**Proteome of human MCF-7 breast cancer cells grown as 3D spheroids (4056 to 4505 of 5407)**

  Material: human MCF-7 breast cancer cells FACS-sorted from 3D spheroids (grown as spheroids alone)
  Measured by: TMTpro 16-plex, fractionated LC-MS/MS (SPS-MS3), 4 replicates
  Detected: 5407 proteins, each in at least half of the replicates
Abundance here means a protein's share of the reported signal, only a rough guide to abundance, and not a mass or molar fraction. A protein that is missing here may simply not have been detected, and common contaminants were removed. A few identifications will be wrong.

Gene	Protein name	Abundance (ppm)
MPHOSPH9	M-phase phosphoprotein 9	23
HSPA1L	Heat shock 70 kDa protein 1-like	23
VPS29	Vacuolar protein sorting-associated protein 29	23
UTP18	U3 small nucleolar RNA-associated protein 18 homolog	23
DMXL2	DmX-like protein 2	23
BCAR3	Breast cancer anti-estrogen resistance protein 3	23
NUP210	Nuclear pore membrane glycoprotein 210	23
ELP6	Elongator complex protein 6	23
COQ7	NADPH-dependent 3-demethoxyubiquinone 3-hydroxylase, mitochondrial	23
ERAL1	GTPase Era, mitochondrial	23
EPC1	Enhancer of polycomb homolog 1	23
SETX	Probable helicase senataxin	23
AGAP1	Arf-GAP with GTPase, ANK repeat and PH domain-containing protein 1	23
ABL1	Tyrosine-protein kinase ABL1	23
CDC45	Cell division control protein 45 homolog	23
TYK2	Non-receptor tyrosine-protein kinase TYK2	23
UBAP1	Ubiquitin-associated protein 1	23
CAAP1	Caspase activity and apoptosis inhibitor 1	23
CRLF3	Cytokine receptor-like factor 3	23
COQ5	2-methoxy-6-polyprenyl-1,4-benzoquinol methylase, mitochondrial	23
TESK2	Dual specificity testis-specific protein kinase 2	23
SPATS2	Spermatogenesis-associated serine-rich protein 2	23
KMT2D	Histone-lysine N-methyltransferase 2D	22
TRIM38	E3 ubiquitin-protein ligase TRIM38	22
KYAT1	Kynurenine--oxoglutarate transaminase 1	22
SENP6	Sentrin-specific protease 6	22
ERRFI1	ERBB receptor feedback inhibitor 1	22
DAPK3	Death-associated protein kinase 3	22
TBC1D25	TBC1 domain family member 25	22
GPN1	GPN-loop GTPase 1	22
VWA8	von Willebrand factor A domain-containing protein 8	22
CABIN1	Calcineurin-binding protein cabin-1	22
PSMG4	Proteasome assembly chaperone 4	22
TRMT61B	tRNA (adenine(58)-N(1))-methyltransferase, mitochondrial	22
AMOTL2	Angiomotin-like protein 2	22
THAP12	52 kDa repressor of the inhibitor of the protein kinase	22
FASTKD2	FAST kinase domain-containing protein 2, mitochondrial	22
MYO9A	Unconventional myosin-IXa	22
Q9BZD3		22
FBXO42	F-box only protein 42	22
MKLN1	Muskelin	22
F11R	Junctional adhesion molecule A	22
NDUFB6	NADH dehydrogenase [ubiquinone] 1 beta subcomplex subunit 6	22
XYLT2	Xylosyltransferase 2	22
PCDHB13	Protocadherin beta-13	22
ARL8A	ADP-ribosylation factor-like protein 8A	22
ZNF668	Zinc finger protein 668	22
PEX5	Peroxisomal targeting signal 1 receptor	22
LATS1	Serine/threonine-protein kinase LATS1	22
LMAN2L	VIP36-like protein	22
PTPRG	Receptor-type tyrosine-protein phosphatase gamma	22
RERE	Arginine-glutamic acid dipeptide repeats protein	22
WDR59	GATOR2 complex protein WDR59	22
MSH3	DNA mismatch repair protein Msh3	22
CHKB	Choline/ethanolamine kinase	22
OASL	2'-5'-oligoadenylate synthase-like protein	22
AP4E1	AP-4 complex subunit epsilon-1	22
ATG101	Autophagy-related protein 101	22
RFX5	DNA-binding protein RFX5	22
FRG1	Protein FRG1	22
CRCP	DNA-directed RNA polymerase III subunit RPC9	22
RAB31	Ras-related protein Rab-31	22
SHOC2	Leucine-rich repeat protein SHOC-2	22
ZMYND11	Zinc finger MYND domain-containing protein 11	22
MAP3K3	Mitogen-activated protein kinase kinase kinase 3	22
NDUFAB1	Acyl carrier protein, mitochondrial	22
SLC4A2	Anion exchange protein 2	22
EIF2AK1	Eukaryotic translation initiation factor 2-alpha kinase 1	22
TADA1	Transcriptional adapter 1	22
HPDL	4-hydroxyphenylpyruvate dioxygenase-like protein	22
SLFN5	Schlafen family member 5	22
RACGAP1	Rac GTPase-activating protein 1	22
HDAC5	Histone deacetylase 5	22
CDK12	Cyclin-dependent kinase 12	22
POLA1	DNA polymerase alpha catalytic subunit	22
TTC19	Tetratricopeptide repeat protein 19, mitochondrial	22
TNPO3	Transportin-3	22
STIM1	Stromal interaction molecule 1	22
CCDC134	Coiled-coil domain-containing protein 134	21
SDF2L1	Stromal cell-derived factor 2-like protein 1	21
TMOD2	Tropomodulin-2	21
GSTA1	Glutathione S-transferase A1	21
RERG	Ras-related and estrogen-regulated growth inhibitor	21
TMEM102	Transmembrane protein 102	21
GLMN	Glomulin	21
AGFG2	Arf-GAP domain and FG repeat-containing protein 2	21
THUMPD2	U6 snRNA (guanine-N(2))-methyltransferase THUMPD2	21
ACAD10	Acyl-CoA dehydrogenase family member 10	21
CEP43	Centrosomal protein 43	21
INPP5K	Inositol polyphosphate 5-phosphatase K	21
HPS3	BLOC-2 complex member HPS3	21
E2F6	Transcription factor E2F6	21
PITHD1	PITH domain-containing protein 1	21
CASP2	Caspase-2	21
CAMK1	Calcium/calmodulin-dependent protein kinase type 1	21
MRPL50	Large ribosomal subunit protein mL50	21
FBXO21	F-box only protein 21	21
TDRD6	Tudor domain-containing protein 6	21
MPHOSPH6	M-phase phosphoprotein 6	21
ZYG11B	Protein zyg-11 homolog B	21
TYSND1	Peroxisomal leader peptide-processing protease	21
BRIP1	Fanconi anemia group J protein	21
PGRMC1	Membrane-associated progesterone receptor component 1	21
SRPK2	SRSF protein kinase 2	21
RPTOR	Regulatory-associated protein of mTOR	21
AP5Z1	AP-5 complex subunit zeta-1	21
ITPKB	Inositol-trisphosphate 3-kinase B	21
HMOX1	Heme oxygenase 1	21
TMEM87A	Transmembrane protein 87A	21
DDHD1	Phospholipase DDHD1	21
SERPINA5	Plasma serine protease inhibitor	21
SH2D3A	SH2 domain-containing protein 3A	21
CHD8	Chromodomain-helicase-DNA-binding protein 8	21
SAR1A	Small COPII coat GTPase SAR1A	21
PDLIM3	PDZ and LIM domain protein 3	21
SRC	Proto-oncogene tyrosine-protein kinase Src	21
REEP6	Receptor expression-enhancing protein 6	21
JCAD	Junctional cadherin 5-associated protein	21
SYNE1	Nesprin-1	21
SKA2	Spindle and kinetochore-associated protein 2	21
MSRA	Mitochondrial peptide methionine sulfoxide reductase	21
PCTP	Phosphatidylcholine transfer protein	21
AMDHD2	N-acetylglucosamine-6-phosphate deacetylase	21
KLHL36	Kelch-like protein 36	21
CYB5B	Cytochrome b5 type B	20
CDC20	Cell division cycle protein 20 homolog	20
SLC4A7	Sodium bicarbonate cotransporter 3	20
FAM221A	Protein FAM221A	20
FAM76A	Protein FAM76A	20
QSER1	Glutamine and serine rich 1	20
AGAP3	Arf-GAP with GTPase, ANK repeat and PH domain-containing protein 3	20
RUNDC1	RUN domain-containing protein 1	20
CENPP	Centromere protein P	20
KIF3C	Kinesin-like protein KIF3C	20
AGO1	Protein argonaute-1	20
COX6B1	Cytochrome c oxidase subunit 6B1	20
ST14	Suppressor of tumorigenicity 14 protein	20
MAP2	Microtubule-associated protein 2	20
DGKA	Diacylglycerol kinase alpha	20
ATN1	Atrophin-1	20
ZNF706	Zinc finger protein 706	20
IFT80	Intraflagellar transport protein 80 homolog	20
PDCD2	Programmed cell death protein 2	20
TADA2B	Transcriptional adapter 2-beta	20
B3GLCT	Beta-1,3-glucosyltransferase	20
GRK6	G protein-coupled receptor kinase 6	20
CST1	Cystatin-SN	20
UBE2S	Ubiquitin-conjugating enzyme E2 S	20
CRY1	Cryptochrome-1	20
TULP3	Tubby-related protein 3	20
TRERF1	Transcriptional-regulating factor 1	20
SERPINF1	Pigment epithelium-derived factor	20
VMA12	Vacuolar ATPase assembly protein VMA12	20
UBE3C	Ubiquitin-protein ligase E3C	20
ULK3	Serine/threonine-protein kinase ULK3	20
CLCN3	H(+)/Cl(-) exchange transporter 3	20
MAX	Protein max	20
SOX9	Transcription factor SOX-9	20
GTPBP6	Putative GTP-binding protein 6	20
STEEP1	STING ER exit protein	20
KLRG2	Killer cell lectin-like receptor subfamily G member 2	20
TSR2	Pre-rRNA-processing protein TSR2 homolog	20
PLCD1	1-phosphatidylinositol 4,5-bisphosphate phosphodiesterase delta-1	20
POLR2C	DNA-directed RNA polymerase II subunit RPB3	20
MLLT1	Protein ENL	20
MAIP1	m-AAA protease-interacting protein 1, mitochondrial	20
MYD88	Myeloid differentiation primary response protein MyD88	20
ATP8B1	Phospholipid-transporting ATPase IC	20
PCYOX1L	Prenylcysteine oxidase 1-like	20
CD81	CD81 antigen	20
TBC1D7	TBC1 domain family member 7	20
TIMM13	Mitochondrial import inner membrane translocase subunit Tim13	20
HAUS7	HAUS augmin-like complex subunit 7	20
EFCAB5	EF-hand calcium-binding domain-containing protein 5	20
DDA1	DET1- and DDB1-associated protein 1	20
NUSAP1	Nucleolar and spindle-associated protein 1	20
PLAAT3	Phospholipase A and acyltransferase 3	20
PEX19	Peroxisomal biogenesis factor 19	20
TUBGCP4	Gamma-tubulin complex component 4	20
MAP2K1	Dual specificity mitogen-activated protein kinase kinase 1	20
RAB9A	Ras-related protein Rab-9A	20
EMC8	ER membrane protein complex subunit 8	20
NFYB	Nuclear transcription factor Y subunit beta	20
IFIT3	Interferon-induced protein with tetratricopeptide repeats 3	20
NISCH	Nischarin	19
RBM45	RNA-binding protein 45	19
B4E1Z4	Complement C2	19
SUPT3H	Transcription initiation protein SPT3 homolog	19
MAP3K2	Mitogen-activated protein kinase kinase kinase 2	19
LANCL2	LanC-like protein 2	19
FGD1	FYVE, RhoGEF and PH domain-containing protein 1	19
MBD4	Methyl-CpG-binding domain protein 4	19
GEMIN6	Gem-associated protein 6	19
PCOLCE	Procollagen C-endopeptidase enhancer 1	19
TAB2	TGF-beta-activated kinase 1 and MAP3K7-binding protein 2	19
TOR1B	Torsin-1B	19
DXO	Decapping and exoribonuclease protein	19
DMAC2L	ATP synthase subunit s, mitochondrial	19
ARL14EP	ARL14 effector protein	19
ZNG1A	Zinc-regulated GTPase metalloprotein activator 1A	19
ATP6V1G1	V-type proton ATPase subunit G 1	19
LDHD	Probable D-lactate dehydrogenase, mitochondrial	19
MEAK7	MTOR-associated protein MEAK7	19
BCL2L11	Bcl-2-like protein 11	19
CHMP6	Charged multivesicular body protein 6	19
C1orf122	Uncharacterized protein C1orf122	19
RNASEL	2-5A-dependent ribonuclease	19
MAGEB10	Melanoma-associated antigen B10	19
RAB6B	Ras-related protein Rab-6B	19
RGL1	Ral guanine nucleotide dissociation stimulator-like 1	19
ITPR3	Inositol 1,4,5-trisphosphate-gated calcium channel ITPR3	19
PEX1	Peroxisomal ATPase PEX1	19
ELP5	Elongator complex protein 5	19
EIF2B5	Translation initiation factor eIF2B subunit epsilon	19
GLUL	Glutamine synthetase	19
ST3GAL4	CMP-N-acetylneuraminate-beta-galactosamide-alpha-2,3-sialyltransferase 4	19
GLTP	Glycolipid transfer protein	19
ZFP36L2	mRNA decay activator protein ZFP36L2	19
GDAP2	Ganglioside-induced differentiation-associated protein 2	19
ATAD3C	ATPase family AAA domain-containing protein 3C	19
MTHFR	Methylenetetrahydrofolate reductase (NADPH)	19
SQLE	Squalene monooxygenase	19
CA13	Carbonic anhydrase 13	19
WBP4	WW domain-binding protein 4	19
R3HCC1	R3H and coiled-coil domain-containing protein 1	19
WDR81	WD repeat-containing protein 81	19
EMC7	Endoplasmic reticulum membrane protein complex subunit 7	19
SETMAR	Histone-lysine N-methyltransferase SETMAR	19
FAM111B	Serine protease FAM111B	19
DHCR7	7-dehydrocholesterol reductase	19
KCTD15	BTB/POZ domain-containing protein KCTD15	19
SZRD1	SUZ RNA-binding domain-containing	19
NEK1	Serine/threonine-protein kinase Nek1	18
LIAT1	Protein LIAT1	18
MTFR1	Mitochondrial fission regulator 1	18
MIS12	Protein MIS12 homolog	18
CRBN	Protein cereblon	18
STAT5B	Signal transducer and activator of transcription 5B	18
ZBTB11	Zinc finger and BTB domain-containing protein 11	18
MRPL55	Large ribosomal subunit protein mL55	18
KAZN	Kazrin	18
PARP12	Protein mono-ADP-ribosyltransferase PARP12	18
TIFA	TRAF-interacting protein with FHA domain-containing protein A	18
CDC42	Cell division control protein 42 homolog	18
KCTD10	BTB/POZ domain-containing adapter for CUL3-mediated RhoA degradation protein 3	18
CACNG6	Voltage-dependent calcium channel gamma-6 subunit	18
EPHX2	Bifunctional epoxide hydrolase 2	18
RAB23	Ras-related protein Rab-23	18
PABIR1	PPP2R1A-PPP2R2A-interacting phosphatase regulator 1	18
NLRP1	NACHT, LRR and PYD domains-containing protein 1	18
ZFYVE26	Zinc finger FYVE domain-containing protein 26	18
TANGO2	Transport and Golgi organization protein 2 homolog	18
COBL	Protein cordon-bleu	18
NEURL4	Neuralized-like protein 4	18
ZDHHC5	Palmitoyltransferase ZDHHC5	18
RFC3	Replication factor C subunit 3	18
FER	Tyrosine-protein kinase Fer	18
A0A087WXX3		18
SEC14L1	SEC14-like protein 1	18
AJUBA	LIM domain-containing protein ajuba	18
COMMD1	COMM domain-containing protein 1	18
JMY	Junction-mediating and -regulatory protein	18
VMA22	Vacuolar ATPase assembly protein VMA22	18
EPHB2	Ephrin type-B receptor 2	18
STXBP4	Syntaxin-binding protein 4	18
ARL6	ADP-ribosylation factor-like protein 6	18
NCBP2AS2	Protein NCBP2AS2	18
MED29	Mediator of RNA polymerase II transcription subunit 29	18
SLC26A6	Solute carrier family 26 member 6	18
SMYD3	Histone-lysine N-methyltransferase SMYD3	18
LEMD2	LEM domain-containing protein 2	18
MEF2D	Myocyte-specific enhancer factor 2D	18
JARID2	Protein Jumonji	18
CTSC	Dipeptidyl peptidase 1	18
MRPL58	Large ribosomal subunit protein mL62	18
EXOSC6	Exosome complex component MTR3	18
ALS2	Alsin	18
USF2	Upstream stimulatory factor 2	18
STEAP3	Metalloreductase STEAP3	18
TUBD1	Tubulin delta chain	18
NSD3	Histone-lysine N-methyltransferase NSD3	18
PLEKHM2	Pleckstrin homology domain-containing family M member 2	18
CKAP2	Cytoskeleton-associated protein 2	18
DGKZ	Diacylglycerol kinase zeta	18
CCDC124	Coiled-coil domain-containing protein 124	18
NSUN4	5-cytosine rRNA methyltransferase NSUN4	18
ATF7IP	Activating transcription factor 7-interacting protein 1	18
ZNF746	Zinc finger protein 746	18
TNRC6C	Trinucleotide repeat-containing gene 6C protein	18
TLL2	Tolloid-like protein 2	18
AMPH	Amphiphysin	18
PDCD2L	Programmed cell death protein 2-like	18
IFT27	Intraflagellar transport protein 27 homolog	18
NUDT16L1	Tudor-interacting repair regulator protein	18
ARHGAP5	Rho GTPase-activating protein 5	18
ANKRD16	Ankyrin repeat domain-containing protein 16	18
MAGI3	Membrane-associated guanylate kinase, WW and PDZ domain-containing protein 3	18
NFATC3	Nuclear factor of activated T-cells, cytoplasmic 3	18
GAB2	GRB2-associated-binding protein 2	18
C1GALT1	Glycoprotein-N-acetylgalactosamine 3-beta-galactosyltransferase 1	18
TMEM167A	Protein kish-A	18
RBKS	Ribokinase	17
POLR2G	DNA-directed RNA polymerase II subunit RPB7	17
ZNF627	Zinc finger protein 627	17
CHPF	Chondroitin sulfate synthase 2	17
GPC1	Glypican-1	17
RC3H1	Roquin-1	17
PVR	Poliovirus receptor	17
TDP2	Tyrosyl-DNA phosphodiesterase 2	17
SPAST	Spastin	17
ESPN	Espin	17
C12orf57	Protein C10	17
GTF2H2	General transcription factor IIH subunit 2	17
TOMM40	Mitochondrial import receptor subunit TOM40 homolog	17
LHPP	Phospholysine phosphohistidine inorganic pyrophosphate phosphatase	17
PFDN6	Prefoldin subunit 6	17
BCAT1	Branched-chain-amino-acid aminotransferase, cytosolic	17
HSP90AA2P	Heat shock protein HSP 90-alpha A2	17
SUN1	SUN domain-containing protein 1	17
PRMT7	Protein arginine N-methyltransferase 7	17
DDC	Aromatic-L-amino-acid decarboxylase	17
USP16	Ubiquitin carboxyl-terminal hydrolase 16	17
BLOC1S1	Biogenesis of lysosome-related organelles complex 1 subunit 1	17
NFYA	Nuclear transcription factor Y subunit alpha	17
ZDHHC20	Palmitoyltransferase ZDHHC20	17
SLX9	Ribosome biogenesis protein SLX9 homolog	17
PIAS2	E3 SUMO-protein ligase PIAS2	17
BTD	Biotinidase	17
MAPK13	Mitogen-activated protein kinase 13	17
KIAA2013	Uncharacterized protein KIAA2013	17
SH2B1	SH2B adapter protein 1	17
PARG	Poly(ADP-ribose) glycohydrolase	17
ATP2B4	Plasma membrane calcium-transporting ATPase 4	17
MALT1	Mucosa-associated lymphoid tissue lymphoma translocation protein 1	17
INTS8	Integrator complex subunit 8	17
ACOT11	Acyl-coenzyme A thioesterase 11	17
MAP3K4	Mitogen-activated protein kinase kinase kinase 4	17
LGMN	Legumain	17
MASTL	Serine/threonine-protein kinase greatwall	17
TASP1	Threonine aspartase 1	17
CDK6	Cyclin-dependent kinase 6	17
ECE1	Endothelin-converting enzyme 1	17
CHEK1	Serine/threonine-protein kinase Chk1	17
ERCC8	DNA excision repair protein ERCC-8	17
RASAL2	Ras GTPase-activating protein nGAP	17
IFT172	Intraflagellar transport protein 172 homolog	17
LGALSL	Galectin-related protein	17
ZC3H13	Zinc finger CCCH domain-containing protein 13	17
TGFB2	Transforming growth factor beta-2 proprotein	17
ERI3	ERI1 exoribonuclease 3	17
ZNF143	Zinc finger protein 143	17
IP6K1	Inositol hexakisphosphate kinase 1	17
FBXO30	F-box only protein 30	17
TIMP1	Metalloproteinase inhibitor 1	17
RNF25	E3 ubiquitin-protein ligase RNF25	17
TENT4B	Terminal nucleotidyltransferase 4B	17
TRIM5	Tripartite motif-containing protein 5	17
MTFR1L	Mitochondrial fission regulator 1-like	17
PGGT1B	Geranylgeranyl transferase type-1 subunit beta	17
OAS1	2'-5'-oligoadenylate synthase 1	16
SMPD1	Sphingomyelin phosphodiesterase	16
RNF167	E3 ubiquitin-protein ligase RNF167	16
MRPL22	Large ribosomal subunit protein uL22m	16
ATL2	Atlastin-2	16
RAB2A	Ras-related protein Rab-2A	16
ECSIT	Evolutionarily conserved signaling intermediate in Toll pathway, mitochondrial	16
HPS5	BLOC-2 complex member HPS5	16
RIPK2	Receptor-interacting serine/threonine-protein kinase 2	16
TDP1	Tyrosyl-DNA phosphodiesterase 1	16
RANBP10	Ran-binding protein 10	16
RPEL1	Ribulose-phosphate 3-epimerase-like protein 1	16
TEPSIN	AP-4 complex accessory subunit Tepsin	16
CORO1A	Coronin-1A	16
AAMDC	Mth938 domain-containing protein	16
KBTBD6	Kelch repeat and BTB domain-containing protein 6	16
SOAT1	Sterol O-acyltransferase 1	16
ASDURF	ASNSD1 upstream open reading frame protein	16
RPL28	Large ribosomal subunit protein eL28	16
TGS1	Trimethylguanosine synthase	16
BID	BH3-interacting domain death agonist	16
DNAJC1	DnaJ homolog subfamily C member 1	16
CEP290	Centrosomal protein of 290 kDa	16
RBM15B	Putative RNA-binding protein 15B	16
TRIM4	E3 ubiquitin-protein ligase TRIM4	16
TCF12	Transcription factor 12	16
LAMTOR3	Ragulator complex protein LAMTOR3	16
ZFP91	E3 ubiquitin-protein ligase ZFP91	16
MKNK1	MAP kinase-interacting serine/threonine-protein kinase 1	16
NRP1	Neuropilin-1	16
PHC3	Polyhomeotic-like protein 3	16
TOE1	Target of EGR1 protein 1	16
PTS	6-pyruvoyl tetrahydrobiopterin synthase	16
AP5S1	AP-5 complex subunit sigma-1	16
NOL4	Nucleolar protein 4	16
RBMS3	RNA-binding motif, single-stranded-interacting protein 3	16
POLR3K	DNA-directed RNA polymerase III subunit RPC10	16
MSTO1	Protein misato homolog 1	16
MED25	Mediator of RNA polymerase II transcription subunit 25	16
NAGS	N-acetylglutamate synthase, mitochondrial	16
ST6GALNAC2	Alpha-N-acetylgalactosaminide alpha-2,6-sialyltransferase 2	16
ERMP1	Endoplasmic reticulum metallopeptidase 1	16
RER1	Protein RER1	16
RFXANK	DNA-binding protein RFXANK	16
NECTIN2	Nectin-2	16
RAB43	Ras-related protein Rab-43	16
MPP1	55 kDa erythrocyte membrane protein	16
PUM2	Pumilio homolog 2	16
ERLIN1	Erlin-1	16
FBXO11	F-box only protein 11	16
CLK4	Dual specificity protein kinase CLK4	16
AXL	Tyrosine-protein kinase receptor UFO	16
DBNDD1	Dysbindin domain-containing protein 1	16
KANK1	KN motif and ankyrin repeat domain-containing protein 1	16
PLEK2	Pleckstrin-2	16
BANP	Protein BANP	16
EPHA7	Ephrin type-A receptor 7	16
YIPF5	Protein YIPF5	16
GTPBP10	GTP-binding protein 10	16
CCDC92	Coiled-coil domain-containing protein 92	16
WDR37	WD repeat-containing protein 37	16
ACYP2	Acylphosphatase-2	15
CDKAL1	Threonylcarbamoyladenosine tRNA methylthiotransferase	15
KAT6A	Histone acetyltransferase KAT6A	15
LARP6	La-related protein 6	15
TGFB1I1	Transforming growth factor beta-1-induced transcript 1 protein	15
SYNPO2	Synaptopodin-2	15
FBN1	Fibrillin-1	15
SNX21	Sorting nexin-21	15
PHC2	Polyhomeotic-like protein 2	15
SPATS2L	SPATS2-like protein	15
ATP6AP2	Renin receptor	15
SCRN3	Secernin-3	15
NDUFB3	NADH dehydrogenase [ubiquinone] 1 beta subcomplex subunit 3	15
IL17RA	Interleukin-17 receptor A	15
EDIL3	EGF-like repeat and discoidin I-like domain-containing protein 3	15
SH3D19	SH3 domain-containing protein 19	15
NAT1	Arylamine N-acetyltransferase 1	15
LIN7C	Protein lin-7 homolog C	15
YY1	Transcriptional repressor protein YY1	15
ALG5	Dolichyl-phosphate beta-glucosyltransferase	15
OSMR	Oncostatin-M-specific receptor subunit beta	15
GPCPD1	Glycerophosphocholine phosphodiesterase GPCPD1	15
KCTD18	BTB/POZ domain-containing protein KCTD18	15
DPF2	Zinc finger protein ubi-d4	15
SLC9A1	Sodium/hydrogen exchanger 1	15
TRMT10A	tRNA methyltransferase 10 homolog A	15
PADI1	Protein-arginine deiminase type-1	15
TBC1D16	TBC1 domain family member 16	15
KIF20A	Kinesin-like protein KIF20A	15
SHCBP1	SHC SH2 domain-binding protein 1	15